== septin10 (Septin) in Danio rerio [Q568B3] ==

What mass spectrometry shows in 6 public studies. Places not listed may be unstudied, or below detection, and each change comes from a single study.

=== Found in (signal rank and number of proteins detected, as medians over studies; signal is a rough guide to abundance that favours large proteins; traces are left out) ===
  PAC2 cells — #1100 of 6400 (1 study)
  embryo — #1000 of 2700 (2 studies, 670 to 1300)
  endothelial cells — #1000 of 2000 (1 study)
  sperm — #2100 of 4700 (1 study)
  liver — #2900 of 5200 (1 study)